3'(2'), 5'-bisphosphate nucleotidase 1 (BPNT1), Canis lupus [A0A5F4BS42]

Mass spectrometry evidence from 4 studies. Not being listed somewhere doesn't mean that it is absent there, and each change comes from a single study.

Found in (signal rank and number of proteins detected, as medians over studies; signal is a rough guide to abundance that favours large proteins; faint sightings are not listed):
* SI-6 cells (Canis lupus familiaris with Influenza A virus) — rank 610 of 1300 (1 study)
* MDCK cells (Canis lupus familiaris with Influenza A virus) — rank 740 of 1300 (1 study)
* endothelial colony-forming cells — rank 3000 of 7200 (1 study)

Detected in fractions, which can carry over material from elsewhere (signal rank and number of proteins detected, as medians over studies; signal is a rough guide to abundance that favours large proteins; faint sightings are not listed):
* duodenum, mucus — rank 170 of 3300 (1 study)
* proximal colon, mucus — rank 270 of 3200 (1 study)
* jejunum, mucus — rank 290 of 3500 (1 study)
* cecum, mucus — rank 300 of 2700 (1 study)
* distal colon, mucus — rank 350 of 3600 (1 study)
* cerebrospinal fluid, extracellular vesicles — rank 240 of 1300 (1 study)
* ileum, mucus — rank 450 of 3100 (1 study)

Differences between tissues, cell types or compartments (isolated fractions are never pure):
* SEC fraction 3 (EV-enriched) vs intact CSF, in pooled cerebrospinal fluid from dogs: 310× higher (n=3)
* SEC fraction 3 vs SEC fraction 4, in pooled cerebrospinal fluid from dogs: 7.1× higher (n=3)
* SEC fraction 3 vs SEC fraction 5, in pooled cerebrospinal fluid from dogs: 17× higher (n=3)